Title: Plasmodium falciparum PF3D7_1334500 (MSP7-like protein)

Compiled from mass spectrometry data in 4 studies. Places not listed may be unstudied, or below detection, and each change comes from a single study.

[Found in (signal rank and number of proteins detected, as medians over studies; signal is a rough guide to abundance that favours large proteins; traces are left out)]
cultured cells (Plasmodium falciparum with Homo sapiens)  rank 630 of 2500 (1 study)
asexual blood stage (Plasmodium falciparum with Homo sapiens)  rank 980 of 5900 (1 study)
cultured cells  rank 1100 of 3800 (2 studies, 650 to 1500)
gametocytes  rank 1900 of 4300 (1 study)

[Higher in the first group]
GID2 knockout vs wild type — Plasmodium falciparum parasites in cultured human red blood cells, whole cell lysate — 1.8-fold (n=5)

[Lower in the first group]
DPL deletion vs wild type, day 6 — Plasmodium falciparum IGP2 gametocytes in cultured human red blood cells — 1.8-fold (n=4)
DPL deletion vs wild type, day 9 — Plasmodium falciparum IGP2 gametocytes in cultured human red blood cells — 1.6-fold (n=4)
DPL deletion vs wild type, day 12 — Plasmodium falciparum IGP2 gametocytes in cultured human red blood cells — 1.7-fold (n=4)